# NP_996761.1 T-complex protein 1 subunit delta, Gallus gallus

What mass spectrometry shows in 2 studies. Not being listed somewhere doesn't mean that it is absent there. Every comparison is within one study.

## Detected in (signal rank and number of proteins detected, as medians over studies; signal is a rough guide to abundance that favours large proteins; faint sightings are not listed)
* DF-1 cells (Gallus gallus with Infectious bursal disease virus) [#93 of 2900 (1 study)]
* DF-1 cells [#98 of 2800 (1 study)]
* upper beak epithelium [#120 of 1500 (1 study)]
* egg tooth [#130 of 1400 (1 study)]